Title: Clostridioides difficile Phosphoesterase (CD630_10480)

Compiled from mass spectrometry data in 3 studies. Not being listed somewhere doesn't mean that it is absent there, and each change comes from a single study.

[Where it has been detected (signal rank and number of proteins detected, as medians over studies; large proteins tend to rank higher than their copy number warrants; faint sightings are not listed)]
cultured cells (Clostridioides difficile with Agathobacter rectalis): rank 680 of 1700 (1 study)
cultured cells: rank 700 of 1600 (3 studies, 420 to 970)

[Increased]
co-culture with Agathobacter rectalis vs mono-culture — Clostridioides difficile 630 grown anaerobically in mGAM medium — 1.6x (n=4)